## APL1 – AP-2 complex subunit beta, Saccharomyces cerevisiae

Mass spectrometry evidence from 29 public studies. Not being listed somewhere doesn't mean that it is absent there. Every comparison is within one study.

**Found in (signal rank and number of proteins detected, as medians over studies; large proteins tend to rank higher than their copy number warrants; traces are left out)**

- cultured cells | rank 2400 of 3800 (26 studies, middle half 2000 to 2600)

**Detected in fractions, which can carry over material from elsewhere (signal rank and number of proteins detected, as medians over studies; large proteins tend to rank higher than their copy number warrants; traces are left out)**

- cultured cells, chromatin | rank 1100 of 4600 (1 study)

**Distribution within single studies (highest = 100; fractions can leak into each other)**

- fractions of cultured cells: ER membranes, Rtn1 immunoisolation 100, crude membranes 76, carbonate-washed membranes 59, whole 42

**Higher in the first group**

- rpn4 deletion vs wild type, both untreated [wild-type Saccharomyces cerevisiae cells grown in SCD medium]: 1.6x (n=4)
- 42 °C for 60 min vs 25 °C, Hsf1-depleted Msn2/4-deleted cells [Saccharomyces cerevisiae cells]: 2.3x (n=3)
- 37 °C for 60 min vs 25 °C, Hsf1-depleted Msn2/4-deleted cells [Saccharomyces cerevisiae cells]: 2.5x (n=3)
- Hsf1 depletion with Msn2/Msn4 deletion vs wild type, at 37 °C for 60 min [Saccharomyces cerevisiae cells]: 3.1x (n=3)

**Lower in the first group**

- tunicamycin (4 h) vs untreated [wild-type Saccharomyces cerevisiae cells grown in SCD medium]: 2x (n=4)

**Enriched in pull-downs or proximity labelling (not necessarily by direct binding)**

- GFP-Sgt1 pull-down vs GFP alone, at 30 °C [anti-GFP pull-downs from Saccharomyces cerevisiae cells expressing GFP or GFP-Sgt1]: 2.8x (n=4)
- GFP-Sgt1 pull-down vs GFP alone, after heat shock at 42 °C for 30 min [anti-GFP pull-downs from Saccharomyces cerevisiae cells expressing GFP or GFP-Sgt1]: 2.4x (n=4)